# H2AC21 – Histone H2A in Sus scrofa [A0A8D0MCS8]

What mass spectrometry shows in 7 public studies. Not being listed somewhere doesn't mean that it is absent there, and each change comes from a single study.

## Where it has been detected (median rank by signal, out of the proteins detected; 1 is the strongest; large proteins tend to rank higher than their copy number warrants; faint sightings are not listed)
* small intestine submucosa [no. 39 of 1300 (1 study)]
* vocal fold [no. 97 of 1600 (1 study)]
* lung [no. 200 of 6100 (1 study)]
* pancreas [no. 440 of 6900 (1 study)]
* pancreatic ductal organoids [no. 610 of 8300 (1 study)]
* airway leukocytes [no. 910 of 2400 (1 study)]
* caudate nucleus [no. 1800 of 5100 (1 study)]
* longissimus dorsi muscle [no. 1900 of 5100 (1 study)]

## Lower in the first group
* longissimus dorsi muscle of large-body Lijiang pigs; 6 months vs 0 months old, large-body Lijiang pigs: 1.9× (n=3)
* decellularized extracellular matrix from pig vocal fold vs native vocal fold tissue of pig; decellularized vs native tissue: 3.9× (n=6)